## Zinc finger CCCH-type containing 7A (ZC3H7A), Chlorocebus sabaeus

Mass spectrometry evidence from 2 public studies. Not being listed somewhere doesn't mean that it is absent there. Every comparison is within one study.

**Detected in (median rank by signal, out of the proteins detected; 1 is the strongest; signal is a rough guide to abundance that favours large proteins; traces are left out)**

• Vero E6 cells (Chlorocebus sabaeus with Severe acute respiratory syndrome coronavirus 2) | #3400 of 6100 (1 study)
• Vero E6 cells | #3400 of 6100 (1 study)
• COS-7 cells | #4200 of 7900 (1 study)